## HNRNPC, RRM domain-containing protein, Canis lupus

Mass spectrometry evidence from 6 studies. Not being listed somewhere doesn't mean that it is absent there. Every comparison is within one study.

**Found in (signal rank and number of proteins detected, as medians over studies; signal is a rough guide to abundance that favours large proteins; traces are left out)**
• endothelial colony-forming cells  #230 of 7200 (1 study)
• mammary tumor  #590 of 2000 (1 study)
• MDCK cells (Canis lupus familiaris with Influenza A virus)  #660 of 1300 (1 study)
• SI-6 cells (Canis lupus familiaris with Influenza A virus)  #690 of 1300 (1 study)

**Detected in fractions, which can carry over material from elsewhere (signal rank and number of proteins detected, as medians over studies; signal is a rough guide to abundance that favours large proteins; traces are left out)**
• MDCK cells, extracellular vesicles  #140 of 780 (1 study)
• jejunum, mucus  #340 of 3500 (1 study)
• ileum, mucus  #350 of 3100 (1 study)
• duodenum, mucus  #410 of 3300 (1 study)
• adipose-derived mesenchymal stem cells, culture medium  #220 of 770 (1 study)
• cecum, mucus  #430 of 2700 (1 study)
• distal colon, mucus  #560 of 3600 (1 study)
• proximal colon, mucus  #540 of 3200 (1 study)